PF14_0013 Uncharacterized J domain-containing protein PF3D7_1401100 in Plasmodium falciparum

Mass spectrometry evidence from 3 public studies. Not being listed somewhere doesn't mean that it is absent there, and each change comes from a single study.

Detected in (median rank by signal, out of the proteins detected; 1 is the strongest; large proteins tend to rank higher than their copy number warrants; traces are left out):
asexual blood stage (Plasmodium falciparum with Homo sapiens) [rank 2200 of 5900 (1 study)]
cultured cells [rank 1800 of 3800 (2 studies, 1600 to 2000)]
gametocytes [rank 2700 of 4300 (1 study)]

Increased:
DPL deletion vs wild type, day 6 [Plasmodium falciparum IGP2 gametocytes in cultured human red blood cells]: 1.6× (n=4)
DPL deletion vs wild type, day 9 [Plasmodium falciparum IGP2 gametocytes in cultured human red blood cells]: 1.7× (n=4)
DPL deletion vs wild type, day 12 [Plasmodium falciparum IGP2 gametocytes in cultured human red blood cells]: 1.9× (n=4)